# Mus musculus Peptidyl-prolyl cis-trans isomerase D (Ppid) (entries 1 to 248 of 496)

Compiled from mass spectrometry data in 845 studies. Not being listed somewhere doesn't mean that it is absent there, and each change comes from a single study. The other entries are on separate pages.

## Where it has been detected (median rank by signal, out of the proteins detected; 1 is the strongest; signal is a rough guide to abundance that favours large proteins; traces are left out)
B16-F10 cells	no. 120 of 7400 (1 study)
KPK cells	no. 120 of 3700 (1 study)
NSC-34 cells	no. 180 of 6300 (1 study)
pluripotent stem cells	no. 190 of 7000 (1 study)
midbrain	no. 170 of 5100 (1 study)
ML-1 cells	no. 200 of 7000 (1 study)
spermatogonia	no. 190 of 5900 (2 studies, 120 to 260)
neocortex	no. 180 of 5100 (1 study)
LM3 cells	no. 200 of 5800 (1 study)
blood progenitor cells	no. 250 of 8300 (1 study)
preCFU-E bone marrow progenitors	no. 190 of 4400 (1 study)
B16 cells	no. 220 of 5600 (1 study)
embryo head	no. 250 of 7400 (1 study)
neuroblastoma tumor	no. 270 of 8200 (2 studies, 260 to 280)
LLC cells	no. 230 of 5500 (1 study)
pancreatic cancer organoids	no. 230 of 5100 (1 study)
peripheral nerve	no. 170 of 2900 (1 study)
embryonic cerebral cortex	no. 250 of 6200 (2 studies, 100 to 400)
activated splenocytes	no. 230 of 5000 (1 study)
small cell lung cancer cells	no. 260 of 5700 (1 study)
embryonic stem cells	no. 250 of 4900 (26 studies, middle half 160 to 410)
gastruloids	no. 260 of 5000 (1 study)
lymph node T cells	no. 310 of 7000 (1 study)
mini-oocytes	no. 300 of 6000 (1 study)
E0771 cells	no. 300 of 6000 (1 study)
retinal progenitor cells	no. 270 of 4700 (1 study)
pancreatic epithelial cells	no. 290 of 5400 (1 study)
cultured hippocampal neurons	no. 270 of 4400 (1 study)
head	no. 310 of 5800 (1 study)
hepatoma cells	no. 380 of 8600 (1 study)
CGR8 cells	no. 320 of 6000 (1 study)
somites	no. 360 of 7500 (1 study)
cortical projection neurons	no. 160 of 1400 (1 study)
MPC3 cells	no. 210 of 2500 (1 study)
CLU177 cells	no. 270 of 4100 (1 study)
spermatocytes	no. 370 of 7000 (1 study)
Hoxb8-FL cells	no. 230 of 2600 (1 study)
preMegE bone marrow progenitors	no. 290 of 4200 (1 study)
lung adenocarcinoma cells	no. 340 of 5500 (1 study)
spinal cord neural stem cells	no. 340 of 5400 (1 study)
Ba/F3 cells	no. 330 of 4900 (3 studies, 310 to 550)
round spermatids	no. 370 of 6100 (2 studies, 130 to 600)
anterior presomitic mesoderm	no. 410 of 7500 (1 study)
posterior presomitic mesoderm	no. 410 of 7400 (1 study)
cortical neurons (Mus musculus with West Nile virus)	no. 340 of 4800 (1 study)
lung fibroblasts	no. 420 of 7100 (1 study)
skin fibroblasts	no. 360 of 5400 (1 study)
cancer-associated fibroblasts	no. 380 of 5500 (1 study)
BV-2 cells	no. 400 of 6000 (5 studies, 190 to 570)
thymus	no. 450 of 7800 (3 studies, 350 to 1200)
IMG microglial cells	no. 460 of 7700 (2 studies, 390 to 520)
ventral tegmental area	no. 300 of 3200 (1 study)
pancreatic cancer cells	no. 460 of 7100 (1 study)
forebrain	no. 370 of 4700 (2 studies, 300 to 440)
reticulocytes	no. 250 of 2000 (1 study)
neural progenitor cells	no. 270 of 2400 (3 studies, 190 to 460)
fibroblasts	no. 450 of 6400 (2 studies, 400 to 490)
Pfa1 embryonic fibroblasts	no. 240 of 1900 (1 study)
primary neurons	no. 540 of 9200 (1 study)
cardiac outflow tract	no. 450 of 6200 (1 study)
CD8+ T cells	no. 460 of 6500 (15 studies, middle half 300 to 630)
bone marrow inflammatory monocytes	no. 470 of 6700 (1 study)
LSK hematopoietic stem and progenitor cells	no. 230 of 1500 (1 study)
AML cells	no. 440 of 5600 (1 study)
NCU10K cells	no. 360 of 3600 (1 study)
RIL-175 cells	no. 260 of 1900 (1 study)
prefrontal cortex	no. 450 of 5600 (4 studies, 98 to 760)
muscle satellite cells	no. 320 of 2700 (1 study)
kidney medullary cells	no. 400 of 4200 (1 study)
cytotoxic T cells	no. 510 of 6600 (5 studies, 330 to 630)
femur	no. 500 of 6200 (1 study)
tenocytes	no. 510 of 6200 (1 study)
iKras PDAC cells	no. 470 of 5100 (1 study)
lung tumor-derived cells	no. 280 of 1800 (1 study)
testis	no. 490 of 5500 (8 studies, middle half 440 to 600)
immortalized macrophages	no. 390 of 3400 (2 studies, 380 to 390)
neural retina	no. 520 of 6200 (2 studies, 410 to 640)
MutuDC cells	no. 530 of 6400 (1 study)
Hoxb8 progenitor cells	no. 460 of 4800 (1 study)
RAW264.7 cells (Mus musculus with Streptococcus suis)	no. 360 of 2800 (1 study)
forearm bone	no. 550 of 6400 (1 study)
pre-B cells	no. 380 of 3000 (2 studies, 310 to 450)
hematopoietic progenitor cells	no. 560 of 6600 (1 study)
small intestine	no. 500 of 5200 (3 studies, 430 to 1500)
Pfa1 cells	no. 460 of 4100 (1 study)
pelvis	no. 560 of 6100 (1 study)
activated B cells	no. 650 of 7800 (2 studies, 460 to 850)
muscle stem cells	no. 570 of 5900 (2 studies, 560 to 570)
RAW264.7 cells	no. 460 of 3800 (6 studies, 200 to 650)
CD4+ T cells	no. 580 of 6100 (9 studies, middle half 500 to 640)
hypothalamus	no. 470 of 3900 (9 studies, middle half 400 to 580)
mIMCD-3 cells	no. 530 of 5100 (2 studies, 480 to 590)
liver sinusoidal endothelial cells	no. 610 of 6500 (1 study)
diaphragm	no. 600 of 6100 (1 study)
glomeruli	no. 770 of 9700 (1 study)
CT26 cells	no. 360 of 2100 (1 study)
Th2 cells	no. 660 of 7200 (2 studies, 630 to 690)
ovary	no. 650 of 6900 (2 studies, 520 to 790)
muscle-tendon junction	no. 460 of 3400 (1 study)
C2C12 cells	no. 630 of 6100 (2 studies, 560 to 700)
cortical cultures	no. 420 of 2700 (2 studies, 250 to 580)
fetal liver HSPCs	no. 500 of 3800 (1 study)
bEnd.3 cells	no. 600 of 5300 (2 studies, 520 to 680)
hematopoietic stem cells	no. 590 of 5100 (2 studies, 440 to 740)
bone marrow pro/pre-B cells	no. 540 of 4200 (1 study)
KP-1 cells	no. 500 of 3600 (1 study)
lineage-negative bone marrow cells	no. 530 of 4000 (1 study)
T-cell blasts	no. 540 of 4100 (1 study)
activated T cells	no. 400 of 2300 (1 study)
immortalized bone marrow-derived macrophages	no. 560 of 4400 (5 studies, 460 to 1300)
somatosensory cortex	no. 130 of 250 (1 study)
striatum	no. 580 of 4700 (11 studies, middle half 470 to 600)
MEF cells	no. 600 of 5100 (1 study)
spinal cord stem cell cultures	no. 600 of 4900 (1 study)
lung neutrophils	no. 540 of 4000 (2 studies, 420 to 650)
cortical cultures (Mus musculus with Human alphaherpesvirus 1)	no. 550 of 4100 (1 study)
spleen T cells	no. 500 of 3300 (1 study)
cortical neurons	no. 620 of 5200 (8 studies, middle half 520 to 810)
hippocampal neurons	no. 740 of 7300 (2 studies, 390 to 1100)
neural stem cells	no. 520 of 3600 (4 studies, 160 to 980)
T cells	no. 630 of 5100 (4 studies, 420 to 810)
B cells	no. 690 of 6000 (3 studies, 440 to 930)
hippocampus	no. 570 of 4100 (48 studies, middle half 390 to 710)
Hepa 1-6 cells	no. 700 of 6100 (2 studies, 600 to 800)
brain	no. 600 of 4400 (46 studies, middle half 460 to 750)
intestine	no. 700 of 6000 (4 studies, 600 to 1100)
Th17 cells	no. 610 of 4600 (2 studies, 410 to 810)
NIH-3T3 cells	no. 590 of 4300 (9 studies, middle half 380 to 630)
spleen	no. 710 of 6100 (13 studies, middle half 560 to 800)
mammary tumor cells	no. 490 of 2800 (2 studies, 310 to 660)
cerebral cortex	no. 650 of 4800 (14 studies, middle half 490 to 880)
intestinal organoids	no. 630 of 4600 (3 studies, 590 to 770)
natural killer cells	no. 630 of 4600 (2 studies, 530 to 730)
embryonic fibroblasts	no. 660 of 4800 (26 studies, middle half 350 to 980)
BMA3.1A7 cells	no. 710 of 5500 (1 study)
GT1-7 cells	no. 580 of 3700 (1 study)
cortical astrocytes	no. 780 of 6500 (1 study)
cortico-hippocampal neurons	no. 600 of 3800 (1 study)
Neuro-2a cells	no. 700 of 5200 (4 studies, 450 to 1100)
dentate gyrus granule cell layer	no. 600 of 3700 (1 study)
dentate gyrus	no. 600 of 3800 (2 studies, 420 to 790)
pancreatic islets	no. 740 of 5700 (6 studies, 390 to 1100)
inhibitory forebrain neurons	no. 600 of 3800 (1 study)
hippocampal CA pyramidal cell layer	no. 600 of 3800 (1 study)
full-grown oocytes	no. 560 of 3200 (2 studies, 370 to 750)
spleen B cells	no. 760 of 5900 (2 studies, 590 to 930)
cortical thymic epithelial cells	no. 540 of 2900 (1 study)
primary myoblasts	no. 710 of 5000 (2 studies, 420 to 1000)
peritoneal exudate cells	no. 690 of 4700 (1 study)
left atrium	no. 730 of 5300 (2 studies, 610 to 860)
spinal cord	no. 580 of 3300 (5 studies, 310 to 860)
brain interstitial fluid	no. 230 of 510 (1 study)
embryo	no. 770 of 5400 (2 studies, 260 to 1300)
leukemia stem cells	no. 820 of 6100 (2 studies, 570 to 1100)
back skin	no. 640 of 3600 (1 study)
muscle	no. 630 of 3500 (2 studies, 570 to 690)
frontal cortex	no. 690 of 4200 (3 studies, 430 to 1100)
thalamus	no. 770 of 5200 (2 studies, 720 to 820)
right atrium	no. 800 of 5500 (2 studies, 710 to 880)
olfactory bulb	no. 650 of 3600 (3 studies, 390 to 740)
corpus callosum	no. 780 of 5100 (2 studies, 670 to 900)
AML12 cells	no. 700 of 4100 (3 studies, 350 to 720)
brainstem	no. 770 of 5000 (2 studies, 760 to 790)
bone marrow	no. 740 of 4400 (4 studies, 520 to 820)
lens fiber cells	no. 540 of 2300 (1 study)
3T3-L1 adipocytes	no. 610 of 3000 (1 study)
large intestine	no. 960 of 7300 (1 study)
bone marrow neutrophils	no. 690 of 3700 (4 studies, 460 to 1400)
cardiomyocytes	no. 720 of 3900 (2 studies, 620 to 820)
tail tendon	no. 550 of 2300 (1 study)
jejunum	no. 860 of 5400 (3 studies, 460 to 860)
adipose tissue	no. 940 of 6500 (1 study)
preosteoclasts	no. 880 of 5600 (1 study)
germinal vesicle oocytes	no. 730 of 3800 (2 studies, 540 to 920)
hepatocytes	no. 760 of 3900 (5 studies, 470 to 2400)
brain endothelial cells	no. 730 of 3700 (6 studies, 440 to 1300)
calvaria	no. 820 of 4600 (1 study)
oocytes and preimplantation embryos	no. 630 of 2600 (1 study)
lung	no. 920 of 5700 (19 studies, middle half 690 to 1200)
nucleus accumbens	no. 500 of 1700 (4 studies, 370 to 710)
C2C12 myotubes	no. 750 of 3800 (3 studies, 390 to 840)
retina	no. 680 of 3100 (15 studies, middle half 560 to 760)
synovial fluid	no. 550 of 2000 (1 study)
cultured microglia	no. 1000 of 7000 (1 study)
primary hepatocytes	no. 880 of 4900 (2 studies, 810 to 950)
cerebellum	no. 760 of 3600 (11 studies, middle half 640 to 910)
blastocyst	no. 820 of 4200 (5 studies, 590 to 1100)
bone marrow monocytes	no. 810 of 4100 (1 study)
distal colon	no. 980 of 6000 (1 study)
intestinal crypts	no. 830 of 4100 (1 study)
heart left ventricle	no. 840 of 4200 (5 studies, 480 to 1500)
liver	no. 880 of 4500 (95 studies, middle half 700 to 1100)
colon epithelial cells	no. 900 of 4700 (5 studies, 270 to 1400)
podocytes	no. 980 of 5500 (2 studies, 370 to 1600)
naive CD8+ T cells	no. 910 of 4700 (2 studies)
oocytes	no. 790 of 3600 (5 studies, 570 to 850)
lung tumor	no. 940 of 5000 (2 studies, 720 to 1200)
forebrain excitatory neurons	no. 910 of 4700 (1 study)
kidney glomerulus	no. 1200 of 8800 (1 study)
ileum	no. 1100 of 6100 (1 study)
cortex	no. 680 of 2500 (5 studies, 110 to 790)
tendon	no. 820 of 3600 (1 study)
renal proximal tubule cells	no. 610 of 2000 (1 study)
motor cortex	no. 620 of 2100 (1 study)
naive CD4+ T cells	no. 660 of 2300 (2 studies, 610 to 710)
reprogrammed hepatocytes	no. 860 of 3800 (1 study)
alveolar type 2 cells	no. 850 of 3700 (1 study)
proximal colon	no. 1100 of 5900 (1 study)
marginal zone B cells	no. 980 of 4900 (1 study)
splenic marginal zone B cells	no. 980 of 4900 (1 study)
blood plasma	no. 700 of 2400 (1 study)
kidney abscess (Mus musculus with Staphylococcus aureus)	no. 650 of 2100 (1 study)
N9 microglia	no. 1100 of 6300 (1 study)
blood myeloid cells	no. 1100 of 6000 (1 study)
type II pneumocytes	no. 590 of 1600 (1 study)
C2C12 myoblasts	no. 610 of 1700 (1 study)
Y1 cells	no. 860 of 3400 (1 study)
peritoneal mast cells	no. 1000 of 4700 (1 study)
colon (Mus musculus with Citrobacter rodentium)	no. 1000 of 4700 (1 study)
pancreas	no. 1200 of 7000 (3 studies, 1200 to 1400)
left ventricle	no. 1000 of 4700 (6 studies, 690 to 1500)
skeletal muscle	no. 890 of 3500 (14 studies, middle half 490 to 1100)
thoracic aorta	no. 1300 of 7900 (1 study)
granulosa cells	no. 860 of 3200 (1 study)
small intestine epithelium	no. 990 of 4200 (2 studies, 610 to 1400)
gonadal adipose tissue	no. 1200 of 6400 (1 study)
abscess interface (Mus musculus with Staphylococcus aureus)	no. 720 of 2200 (1 study)
hippocampal slice culture	no. 650 of 1800 (1 study)
MIN6 cells	no. 1200 of 5600 (2 studies, 530 to 1800)
pericytes	no. 1100 of 5000 (1 study)
blood basophils	no. 950 of 3700 (1 study)
peritoneal macrophages	no. 1300 of 6800 (1 study)
Hoxb8-derived neutrophils	no. 990 of 3900 (1 study)
rectus femoris muscle	no. 820 of 2700 (1 study)
subcutaneous white adipose tissue	no. 1200 of 6100 (3 studies, 1200 to 1700)
dorsal root ganglion	no. 1400 of 7900 (3 studies, 1000 to 1700)
stomach	no. 1400 of 7700 (3 studies, 1100 to 1600)
microglia	no. 1200 of 5600 (10 studies, middle half 950 to 1300)
cecum	no. 1000 of 4200 (1 study)
right ventricle	no. 1100 of 4800 (4 studies, 770 to 1400)
osteoclasts	no. 950 of 3400 (1 study)
liver endothelial cells	no. 1000 of 4100 (1 study)
induced regulatory T cells	no. 1000 of 3800 (1 study)
morula	no. 820 of 2400 (4 studies, 610 to 1100)
splenic red pulp macrophages	no. 1300 of 6400 (1 study)
colonic mucus	no. 660 of 1500 (1 study)
mixed forebrain culture	no. 980 of 3300 (1 study)
hippocampal graft (Homo sapiens with Mus musculus)	no. 1500 of 7600 (1 study)